# 3-oxo-5-alpha-steroid 4-dehydrogenase family protein (At5g16010), Arabidopsis thaliana [AT5G16010]

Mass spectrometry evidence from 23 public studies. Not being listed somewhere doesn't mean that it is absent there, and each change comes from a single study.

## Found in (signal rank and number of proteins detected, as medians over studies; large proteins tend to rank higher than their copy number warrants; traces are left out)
- seed [#1200 of 7800 (1 study)]
- cultured cells [#1100 of 2800 (1 study)]
- rosette [#1700 of 4600 (2 studies, 960 to 2400)]
- seedling [#1700 of 4700 (5 studies, 890 to 4300)]
- dry seed [#1600 of 2800 (1 study)]
- leaf [#1600 of 2600 (3 studies, 1400 to 1700)]
- shoot [#2500 of 6100 (2 studies, 860 to 4000)]
- leaf epidermis [#2100 of 3700 (1 study)]
- whole plant [#2400 of 4600 (3 studies, 1100 to 5700)]

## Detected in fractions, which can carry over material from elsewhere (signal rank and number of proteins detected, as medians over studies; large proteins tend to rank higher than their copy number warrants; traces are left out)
- chloroplasts [#240 of 3700 (1 study)]
- seed, polysomes [#400 of 5300 (1 study)]
- shoot, thylakoids [#610 of 2600 (1 study)]
- seed, monosomes [#1100 of 6300 (1 study)]

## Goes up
- seeds of Arabidopsis thaliana accession Cvi-0 vs seeds of Arabidopsis thaliana accession Col-0; Cvi-0 vs Col-0, imbibed seeds, monosomal fraction: 2.6x (n=3)

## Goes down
- leaves of mature rosette of Arabidopsis thaliana; ciaf1-1 mutant vs wild type Col-0: 1.3x (n=2)
- Arabidopsis thaliana Col-0 plants; nitrogen starvation vs control with nitrogen: quantified only in control (n=4)
- Arabidopsis thaliana plants; nitrogen starvation vs control with nitrogen, in atg7 knockout: quantified only in atg7 control (n=4)

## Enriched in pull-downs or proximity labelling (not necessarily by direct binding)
- anti-GFP pull-downs from three-week-old Arabidopsis thaliana plants; SWP73B-YFP pull-down vs YFP-only control: quantified only in SWP73B bait (n=6)